## Sus scrofa TMPO, Sus scrofa thymopoietin (TMPO), mRNA.

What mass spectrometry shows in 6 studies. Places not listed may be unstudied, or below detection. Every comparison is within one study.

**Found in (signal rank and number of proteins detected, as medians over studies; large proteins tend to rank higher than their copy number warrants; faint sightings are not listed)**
* left atrium [rank 740 of 5200 (1 study)]
* right atrium [rank 750 of 5200 (1 study)]
* right ventricle [rank 760 of 5000 (1 study)]
* granulosa cells [rank 740 of 4300 (1 study)]
* left ventricle [rank 840 of 5000 (1 study)]
* airway leukocytes [rank 600 of 2400 (1 study)]
* peripheral blood mononuclear cells [rank 710 of 2800 (1 study)]
* lung lower lobe [rank 1100 of 3200 (1 study)]
* lung upper lobe [rank 1100 of 2900 (1 study)]
* lung [rank 1200 of 2400 (1 study)]
* pituitary gland [rank 2900 of 6400 (1 study)]